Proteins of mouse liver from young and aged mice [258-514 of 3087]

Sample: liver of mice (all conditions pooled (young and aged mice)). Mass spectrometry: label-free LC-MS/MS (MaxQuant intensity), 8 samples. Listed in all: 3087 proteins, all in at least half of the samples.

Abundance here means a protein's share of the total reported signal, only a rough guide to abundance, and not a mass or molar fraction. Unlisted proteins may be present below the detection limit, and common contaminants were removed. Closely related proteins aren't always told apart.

• Rps18 – Small ribosomal subunit protein uS13 [P62270] [600 ppm]
• Gbe1 – 1,4-alpha-glucan-branching enzyme [Q9D6Y9] [600 ppm]
• Rpl6 – Large ribosomal subunit protein eL6 [P47911] [600 ppm]
• Ces2e – Pyrethroid hydrolase Ces2e [Q8BK48] [600 ppm]
• Idh2 – Isocitrate dehydrogenase [NADP], mitochondrial [P54071] [590 ppm]
• Rps19 – Small ribosomal subunit protein eS19 [Q9CZX8] [580 ppm]
• Gdi2 – Rab GDP dissociation inhibitor beta [Q61598] [580 ppm]
• Taldo1 – Transaldolase [Q93092] [580 ppm]
• Vim – Vimentin [P20152] [580 ppm]
• Sod2 – Superoxide dismutase [Mn], mitochondrial [P09671] [580 ppm]
• Hspe1 – 10 kDa heat shock protein, mitochondrial [Q64433] [580 ppm]
• Chdh – Choline dehydrogenase, mitochondrial [Q8BJ64] [570 ppm]
• Rpl5 – Large ribosomal subunit protein uL18 [P47962] [570 ppm]
• Cbr1 – Carbonyl reductase [NADPH] 1 [P48758] [570 ppm]
• Tln1 – Talin-1 [P26039] [570 ppm]
• Eef1g – Elongation factor 1-gamma [Q9D8N0] [560 ppm]
• Ak3 – GTP:AMP phosphotransferase AK3, mitochondrial [Q9WTP7] [560 ppm]
• Csad – Cysteine sulfinic acid decarboxylase [Q9DBE0] [550 ppm]
• Eef1d – Elongation factor 1-delta [P57776] [550 ppm]
• Hmgcl – Hydroxymethylglutaryl-CoA lyase, mitochondrial [P38060] [550 ppm]
• Pbld2 – Phenazine biosynthesis-like domain-containing protein 2 [Q9CXN7] [550 ppm]
• Akr7a2 – Aflatoxin B1 aldehyde reductase member 2 [Q8CG76] [550 ppm]
• Acsl5 – Long-chain-fatty-acid--CoA ligase 5 [Q8JZR0] [550 ppm]
• Apoe – Apolipoprotein E [P08226] [550 ppm]
• Rpl7a – Large ribosomal subunit protein eL8 [P12970] [540 ppm]
• Ugt2a3 – UDP-glucuronosyltransferase 2A3 [Q8BWQ1] [540 ppm]
• Atp1a1 – Sodium/potassium-transporting ATPase subunit alpha-1 [Q8VDN2] [540 ppm]
• Dpyd – Dihydropyrimidine dehydrogenase [NADP(+)] [Q8CHR6] [540 ppm]
• Acox2 – Peroxisomal acyl-coenzyme A oxidase 2 [Q9QXD1] [540 ppm]
• Hoga1 – 4-hydroxy-2-oxoglutarate aldolase, mitochondrial [Q9DCU9] [530 ppm]
• Park7 – Parkinson disease protein 7 homolog [Q99LX0] [530 ppm]
• Rps3a – Small ribosomal subunit protein eS1 [P97351] [530 ppm]
• Sdhb – Succinate dehydrogenase [ubiquinone] iron-sulfur subunit, mitochondrial [Q9CQA3] [530 ppm]
• Stard10 – START domain-containing protein 10 [Q9JMD3] [530 ppm]
• Ces1 – Liver carboxylesterase 1 [Q8VCC2] [520 ppm]
• Pabpc1 – Polyadenylate-binding protein 1 [P29341] [520 ppm]
• Cox4i1 – Cytochrome c oxidase subunit 4 isoform 1, mitochondrial [P19783] [520 ppm]
• Hnrnpk – Heterogeneous nuclear ribonucleoprotein K [P61979] [520 ppm]
• Dync1h1 – Cytoplasmic dynein 1 heavy chain 1 [Q9JHU4] [510 ppm]
• Fdps – Farnesyl pyrophosphate synthase [Q920E5] [510 ppm]
• Pzp – Pregnancy zone protein [Q61838] [500 ppm]
• Gstt1 – Glutathione S-transferase theta-1 [Q64471] [500 ppm]
• Inmt – Indolethylamine N-methyltransferase [P40936] [500 ppm]
• Rplp0 – Large ribosomal subunit protein uL10 [P14869] [500 ppm]
• Rpn2 – Dolichyl-diphosphooligosaccharide--protein glycosyltransferase subunit 2 [Q9DBG6] [490 ppm]
• Cyp27a1 – Sterol 26-hydroxylase, mitochondrial [Q9DBG1] [490 ppm]
• Cox5a – Cytochrome c oxidase subunit 5A, mitochondrial [P12787] [490 ppm]
• Ppib – Peptidyl-prolyl cis-trans isomerase B [P24369] [480 ppm]
• Plec – Plectin [Q9QXS1] [480 ppm]
• Serpina3k – Serine protease inhibitor A3K [P07759] [480 ppm]
• Cyc1 – Cytochrome c1, heme protein, mitochondrial [Q9D0M3] [470 ppm]
• Shmt1 – Serine hydroxymethyltransferase, cytosolic [P50431] [470 ppm]
• Mmut – Methylmalonyl-CoA mutase, mitochondrial [P16332] [470 ppm]
• Rdh7 – Retinol dehydrogenase 7 [O88451] [460 ppm]
• Slc27a5 – Long-chain fatty acid transport protein 5 [Q4LDG0] [460 ppm]
• Rpl13 – Large ribosomal subunit protein eL13 [P47963] [460 ppm]
• Rpl3 – Large ribosomal subunit protein uL3 [P27659] [450 ppm]
• Aspdh – Aspartate dehydrogenase domain-containing protein [Q9DCQ2] [450 ppm]
• Calm3/Calm2/Calm1 – Calmodulin-3 [P0DP28] [450 ppm]
• Gstk1 – Glutathione S-transferase kappa 1 [Q9DCM2] [450 ppm]
• Sephs2 – Selenide, water dikinase 2 [P97364] [450 ppm]
• Spr – Sepiapterin reductase [Q64105] [450 ppm]
• Lonp1 – Lon protease homolog, mitochondrial [Q8CGK3] [440 ppm]
• Nipsnap1 – Protein NipSnap homolog 1 [O55125] [440 ppm]
• Abhd14b – Putative protein-lysine deacylase ABHD14B [Q8VCR7] [440 ppm]
• Fga – Fibrinogen alpha chain [E9PV24] [440 ppm]
• Atp5f1d – ATP synthase F(1) complex subunit delta, mitochondrial [Q9D3D9] [440 ppm]
• Alad – Delta-aminolevulinic acid dehydratase [P10518] [430 ppm]
• Fgg – Fibrinogen gamma chain [Q8VCM7] [430 ppm]
• Atp5f1c – ATP synthase F(1) complex subunit gamma, mitochondrial [Q91VR2] [430 ppm]
• Qprt – Nicotinate-nucleotide pyrophosphorylase [carboxylating] [Q91X91] [430 ppm]
• Cct2 – T-complex protein 1 subunit beta [P80314] [430 ppm]
• Sult1a1 – Sulfotransferase 1A1 [P52840] [430 ppm]
• Oplah – 5-oxoprolinase [Q8K010] [430 ppm]
• Bdh1 – D-beta-hydroxybutyrate dehydrogenase, mitochondrial [Q80XN0] [430 ppm]
• Slc25a3 – Solute carrier family 25 member 3 [Q8VEM8] [430 ppm]
• Sptbn1 – Spectrin beta chain, non-erythrocytic 1 [Q62261] [430 ppm]
• Sucla2 – Succinate--CoA ligase [ADP-forming] subunit beta, mitochondrial [Q9Z2I9] [420 ppm]
• Mpst – 3-mercaptopyruvate sulfurtransferase [Q99J99] [420 ppm]
• Hibadh – 3-hydroxyisobutyrate dehydrogenase, mitochondrial [Q99L13] [420 ppm]
• Lmna – Prelamin-A/C [P48678] [420 ppm]
• Dlst – Dihydrolipoyllysine-residue succinyltransferase component of 2-oxoglutarate dehydrogenase complex, mitochondrial [Q9D2G2] [420 ppm]
• Mccc1 – Methylcrotonoyl-CoA carboxylase subunit alpha, mitochondrial [Q99MR8] [420 ppm]
• Amdhd1 – Probable imidazolonepropionase [Q9DBA8] [420 ppm]
• Eif3a – Eukaryotic translation initiation factor 3 subunit A [P23116] [410 ppm]
• Hnrnpa3 – Heterogeneous nuclear ribonucleoprotein A3 [Q8BG05] [410 ppm]
• Bphl – Serine hydrolase BPHL [Q8R164] [410 ppm]
• Eprs1 – Bifunctional glutamate/proline--tRNA ligase [Q8CGC7] [410 ppm]
• Cfl1 – Cofilin-1 [P18760] [410 ppm]
• Cox6c – Cytochrome c oxidase subunit 6C [Q9CPQ1] [410 ppm]
• Comt – Catechol O-methyltransferase [O88587] [410 ppm]
• Canx – Calnexin [P35564] [410 ppm]
• Aars1 – Alanine--tRNA ligase, cytoplasmic [Q8BGQ7] [410 ppm]
• Pebp1 – Phosphatidylethanolamine-binding protein 1 [P70296] [400 ppm]
• Prdx2 – Peroxiredoxin-2 [Q61171] [400 ppm]
• Baat – Bile acid-CoA:amino acid N-acyltransferase [Q91X34] [400 ppm]
• Trap1 – Heat shock protein 75 kDa, mitochondrial [Q9CQN1] [400 ppm]
• Amacr – Alpha-methylacyl-CoA racemase [O09174] [400 ppm]
• Hsd11b1 – 11-beta-hydroxysteroid dehydrogenase 1 [P50172] [400 ppm]
• Papss2 – Bifunctional 3'-phosphoadenosine 5'-phosphosulfate synthase 2 [O88428] [390 ppm]
• H3c1/H3-3a/H3-5/… – Histone H3.1 [P68433] [390 ppm]
• Rps7 – Small ribosomal subunit protein eS7 [P62082] [390 ppm]
• H1-2 – Histone H1.2 [P15864] [390 ppm]
• Ogdh – 2-oxoglutarate dehydrogenase complex component E1 [Q60597] [390 ppm]
• Bckdha – 2-oxoisovalerate dehydrogenase subunit alpha, mitochondrial [P50136] [390 ppm]
• Mvp – Major vault protein [Q9EQK5] [380 ppm]
• Fth1 – Ferritin heavy chain [P09528] [380 ppm]
• Msra – Mitochondrial peptide methionine sulfoxide reductase [Q9D6Y7] [380 ppm]
• Sec23a – Protein transport protein Sec23A [Q01405] [370 ppm]
• Cox5b – Cytochrome c oxidase subunit 5B, mitochondrial [P19536] [370 ppm]
• H6pd – GDH/6PGL endoplasmic bifunctional protein [Q8CFX1] [370 ppm]
• Cryz – Quinone oxidoreductase [P47199] [370 ppm]
• Rpl26 – Large ribosomal subunit protein uL24 [P61255] [360 ppm]
• Acaca – Acetyl-CoA carboxylase 1 [Q5SWU9] [360 ppm]
• Rps17 – Small ribosomal subunit protein eS17 [P63276] [360 ppm]
• Lrp1 – Prolow-density lipoprotein receptor-related protein 1 [Q91ZX7] [360 ppm]
• Pdia5 – Protein disulfide-isomerase A5 [Q921X9] [360 ppm]
• Khk – Ketohexokinase [P97328] [360 ppm]
• Atp5mf – ATP synthase F(0) complex subunit f, mitochondrial [P56135] [360 ppm]
• Dhdh – Trans-1,2-dihydrobenzene-1,2-diol dehydrogenase [Q9DBB8] [360 ppm]
• Hagh – Hydroxyacylglutathione hydrolase, mitochondrial [Q99KB8] [350 ppm]
• Vdac1 – Non-selective voltage-gated ion channel VDAC1 [Q60932] [350 ppm]
• Pdha1 – Pyruvate dehydrogenase E1 component subunit alpha, somatic form, mitochondrial [P35486] [350 ppm]
• Gls2 – Glutaminase liver isoform, mitochondrial [Q571F8] [350 ppm]
• Acaa1b – 3-ketoacyl-CoA thiolase B, peroxisomal [Q8VCH0] [350 ppm]
• Hnrnpu – Heterogeneous nuclear ribonucleoprotein U [Q8VEK3] [350 ppm]
• Mtarc2 – Mitochondrial amidoxime reducing component 2 [Q922Q1] [350 ppm]
• Mup20 – Major urinary protein 20 [Q5FW60] [340 ppm]
• Prodh – Proline dehydrogenase 1, mitochondrial [Q9WU79] [340 ppm]
• Vcl – Vinculin [Q64727] [340 ppm]
• Uqcrfs1 – Cytochrome b-c1 complex subunit Rieske, mitochondrial [Q9CR68] [340 ppm]
• Agmat – Guanidino acid hydrolase, mitochondrial [A2AS89] [340 ppm]
• Vwa8 – von Willebrand factor A domain-containing protein 8 [Q8CC88] [340 ppm]
• Gulo – L-gulonolactone oxidase [P58710] [340 ppm]
• Rps2 – Small ribosomal subunit protein uS5 [P25444] [330 ppm]
• Rps13 – Small ribosomal subunit protein uS15 [P62301] [330 ppm]
• Ces3b – Carboxylesterase 3B [Q8VCU1] [330 ppm]
• Sec14l4 – SEC14-like protein 4 [Q8R0F9] [330 ppm]
• Rpl23a – Large ribosomal subunit protein uL23 [P62751] [330 ppm]
• Vars1 – Valine--tRNA ligase [Q9Z1Q9] [330 ppm]
• Hibch – 3-hydroxyisobutyryl-CoA hydrolase, mitochondrial [Q8QZS1] [330 ppm]
• Coasy – Bifunctional coenzyme A synthase [Q9DBL7] [330 ppm]
• Tcp1 – T-complex protein 1 subunit alpha [P11983] [330 ppm]
• Ncl – Nucleolin [P09405] [330 ppm]
• Rplp2 – Large ribosomal subunit protein P2 [P99027] [320 ppm]
• Rps14 – Small ribosomal subunit protein uS11 [P62264] [320 ppm]
• Agxt2 – Alanine--glyoxylate aminotransferase 2, mitochondrial [Q3UEG6] [320 ppm]
• Lrpprc – Leucine-rich PPR motif-containing protein, mitochondrial [Q6PB66] [320 ppm]
• Ddost – Dolichyl-diphosphooligosaccharide--protein glycosyltransferase 48 kDa subunit [O54734] [320 ppm]
• Lman1 – Protein ERGIC-53 [Q9D0F3] [320 ppm]
• Nherf1 – Na(+)/H(+) exchange regulatory cofactor NHE-RF1 [P70441] [320 ppm]
• Esd – S-formylglutathione hydrolase [Q9R0P3] [310 ppm]
• Mccc2 – Methylcrotonoyl-CoA carboxylase beta chain, mitochondrial [Q3ULD5] [310 ppm]
• Cct6a – T-complex protein 1 subunit zeta [P80317] [310 ppm]
• Apob – Apolipoprotein B-100 [E9Q414] [310 ppm]
• Cox6a1 – Cytochrome c oxidase subunit 6A1, mitochondrial [P43024] [310 ppm]
• Psmd2 – 26S proteasome non-ATPase regulatory subunit 2 [Q8VDM4] [310 ppm]
• Selenbp1 – Methanethiol oxidase [P17563] [300 ppm]
• Hspa4 – Heat shock 70 kDa protein 4 [Q61316] [300 ppm]
• Cct3 – T-complex protein 1 subunit gamma [P80318] [300 ppm]
• Ldhd – Probable D-lactate dehydrogenase, mitochondrial [Q7TNG8] [300 ppm]
• Psmd11 – 26S proteasome non-ATPase regulatory subunit 11 [Q8BG32] [290 ppm]
• Abcb11 – Bile salt export pump [Q9QY30] [290 ppm]
• Cct5 – T-complex protein 1 subunit epsilon [P80316] [290 ppm]
• Hmgb1 – High mobility group protein B1 [P63158] [290 ppm]
• Rpl10a – Large ribosomal subunit protein uL1 [P53026] [290 ppm]
• Mgst1 – Microsomal glutathione S-transferase 1 [Q91VS7] [290 ppm]
• Tmt1b – Thiol S-methyltransferase TMT1B [Q9DD20] [290 ppm]
• Rpl8 – Large ribosomal subunit protein uL2 [P62918] [290 ppm]
• Aldoa – Fructose-bisphosphate aldolase A [P05064] [290 ppm]
• Sfxn1 – Sideroflexin-1 [Q99JR1] [290 ppm]
• Xdh – Xanthine dehydrogenase/oxidase [Q00519] [290 ppm]
• Uqcrb – Cytochrome b-c1 complex subunit 7 [Q9D855] [290 ppm]
• Galm – Galactose mutarotase [Q8K157] [290 ppm]
• Ywhag – 14-3-3 protein gamma [P61982] [290 ppm]
• Pon1 – Serum paraoxonase/arylesterase 1 [P52430] [290 ppm]
• Pnpo – Pyridoxine-5'-phosphate oxidase [Q91XF0] [290 ppm]
• Rps10 – Small ribosomal subunit protein eS10 [P63325] [280 ppm]
• Prdx3 – Thioredoxin-dependent peroxide reductase, mitochondrial [P20108] [280 ppm]
• Ttpa – Alpha-tocopherol transfer protein [Q8BWP5] [280 ppm]
• Nit2 – Omega-amidase NIT2 [Q9JHW2] [280 ppm]
• Ndufs2 – NADH dehydrogenase [ubiquinone] iron-sulfur protein 2, mitochondrial [Q91WD5] [280 ppm]
• Aadat – Kynurenine/alpha-aminoadipate aminotransferase, mitochondrial [Q9WVM8] [280 ppm]
• Rps16 – Small ribosomal subunit protein uS9 [P14131] [280 ppm]
• Dlat – Dihydrolipoyllysine-residue acetyltransferase component of pyruvate dehydrogenase complex, mitochondrial [Q8BMF4] [280 ppm]
• Asgr1 – Asialoglycoprotein receptor 1 [P34927] [280 ppm]
• Pccb – Propionyl-CoA carboxylase beta chain, mitochondrial [Q99MN9] [270 ppm]
• Pbld1 – Phenazine biosynthesis-like domain-containing protein 1 [Q9DCG6] [270 ppm]
• Gatd3 – Glutamine amidotransferase-like class 1 domain-containing protein 3, mitochondrial [Q9D172] [270 ppm]
• Pdgfrb – Platelet-derived growth factor receptor beta [P05622] [270 ppm]
• Fmo1 – Flavin-containing monooxygenase 1 [P50285] [270 ppm]
• Hint1 – Adenosine 5'-monophosphoramidase HINT1 [P70349] [270 ppm]
• Keg1 – Glycine N-acyltransferase-like protein Keg1 [Q9DCY0] [270 ppm]
• Copa – Coatomer subunit alpha [Q8CIE6] [270 ppm]
• Slc25a10 – Mitochondrial dicarboxylate carrier [Q9QZD8] [260 ppm]
• Gstm2 – Glutathione S-transferase Mu 2 [P15626] [260 ppm]
• Lactb2 – Endoribonuclease LACTB2 [Q99KR3] [260 ppm]
• Sec31a – Protein transport protein Sec31A [Q3UPL0] [260 ppm]
• Cct8 – T-complex protein 1 subunit theta [P42932] [260 ppm]
• Cct7 – T-complex protein 1 subunit eta [P80313] [250 ppm]
• Rpl27 – Large ribosomal subunit protein eL27 [P61358] [250 ppm]
• Pipox – Peroxisomal sarcosine oxidase [Q9D826] [250 ppm]
• Tars1 – Threonine--tRNA ligase 1, cytoplasmic [Q9D0R2] [250 ppm]
• Ndufa10 – NADH dehydrogenase [ubiquinone] 1 alpha subcomplex subunit 10, mitochondrial [Q99LC3] [250 ppm]
• Tpm3 – Tropomyosin alpha-3 chain [P21107] [250 ppm]
• Ttc38 – Tetratricopeptide repeat protein 38 [A3KMP2] [250 ppm]
• Rps11 – Small ribosomal subunit protein uS17 [P62281] [250 ppm]
• Kynu – Kynureninase [Q9CXF0] [250 ppm]
• Pecr – Peroxisomal trans-2-enoyl-CoA reductase [Q99MZ7] [250 ppm]
• Ech1 – Delta(3,5)-Delta(2,4)-dienoyl-CoA isomerase, mitochondrial [O35459] [250 ppm]
• Echdc2 – Enoyl-CoA hydratase domain-containing protein 2, mitochondrial [Q3TLP5] [250 ppm]
• Lrrc59 – Leucine-rich repeat-containing protein 59 [Q922Q8] [250 ppm]
• Cct4 – T-complex protein 1 subunit delta [P80315] [250 ppm]
• Gldc – Glycine dehydrogenase (decarboxylating), mitochondrial [Q91W43] [250 ppm]
• Psma1 – Proteasome subunit alpha type-1 [Q9R1P4] [250 ppm]
• Rps9 – Small ribosomal subunit protein uS4 [Q6ZWN5] [250 ppm]
• Letm1 – Mitochondrial proton/calcium exchanger protein [Q9Z2I0] [240 ppm]
• Rack1 – Small ribosomal subunit protein RACK1 [P68040] [240 ppm]
• Agxt – Alanine--glyoxylate aminotransferase [O35423] [240 ppm]
• Gstt3 – Glutathione S-transferase theta-3 [Q99L20] [240 ppm]
• Stip1 – Stress-induced-phosphoprotein 1 [Q60864] [240 ppm]
• Cyp3a13 – Cytochrome P450 3A13 [Q64464] [240 ppm]
• Ybx1 – Y-box-binding protein 1 [P62960] [240 ppm]
• Acsm5 – Acyl-coenzyme A synthetase ACSM5, mitochondrial [Q8BGA8] [240 ppm]
• Gsta4 – Glutathione S-transferase A4 [P24472] [240 ppm]
• Ndufv1 – NADH dehydrogenase [ubiquinone] flavoprotein 1, mitochondrial [Q91YT0] [240 ppm]
• Cyp4a12a – Cytochrome P450 4A12A [Q91WL5] [240 ppm]
• Cmpk1 – UMP-CMP kinase [Q9DBP5] [240 ppm]
• Gclc – Glutamate--cysteine ligase catalytic subunit [P97494] [230 ppm]
• Bcap31 – B-cell receptor-associated protein 31 [Q61335] [230 ppm]
• Atp5me – ATP synthase F(0) complex subunit e, mitochondrial [Q06185] [230 ppm]
• Ctsd – Cathepsin D [P18242] [230 ppm]
• Hnrnpf – Heterogeneous nuclear ribonucleoprotein F [Q9Z2X1] [230 ppm]
• Tubb2a/Tubb2b – Tubulin beta-2A chain [Q7TMM9] [230 ppm]
• Rpl12 – Large ribosomal subunit protein uL11 [P35979] [230 ppm]
• Rps8 – Small ribosomal subunit protein eS8 [P62242] [230 ppm]
• Arhgdia – Rho GDP-dissociation inhibitor 1 [Q99PT1] [230 ppm]
• Egfr – Epidermal growth factor receptor [Q01279] [230 ppm]
• Mettl26 – Methyltransferase-like 26 [Q9DCS2] [220 ppm]
• Rpl11 – Large ribosomal subunit protein uL5 [Q9CXW4] [220 ppm]
• Lcp1 – Plastin-2 [Q61233] [220 ppm]
• Upb1 – Beta-ureidopropionase [Q8VC97] [220 ppm]
• Gpd2 – Glycerol-3-phosphate dehydrogenase, mitochondrial [Q64521] [220 ppm]
• Tuba4a/Tuba8 – Tubulin alpha-4A chain [P68368] [220 ppm]
• Dars1 – Aspartate--tRNA ligase, cytoplasmic [Q922B2] [220 ppm]
• Cluh – Clustered mitochondria protein homolog [Q5SW19] [220 ppm]
• Acad11 – Acyl-CoA dehydrogenase family member 11 [Q80XL6] [220 ppm]
• Rpl19 – Large ribosomal subunit protein eL19 [P84099] [220 ppm]
• Fgb – Fibrinogen beta chain [Q8K0E8] [220 ppm]
• Pdhb – Pyruvate dehydrogenase E1 component subunit beta, mitochondrial [Q9D051] [220 ppm]
• Pnp – Purine nucleoside phosphorylase [P23492] [220 ppm]
• Gstm3 – Glutathione S-transferase Mu 3 [P19639] [220 ppm]
• Cpt1a – Carnitine O-palmitoyltransferase 1, liver isoform [P97742] [220 ppm]
• Dcxr – L-xylulose reductase [Q91X52] [220 ppm]
• Ddah1 – N(G),N(G)-dimethylarginine dimethylaminohydrolase 1 [Q9CWS0] [220 ppm]
• Psmd3 – 26S proteasome non-ATPase regulatory subunit 3 [P14685] [210 ppm]
• Ptbp1 – Polypyrimidine tract-binding protein 1 [P17225] [210 ppm]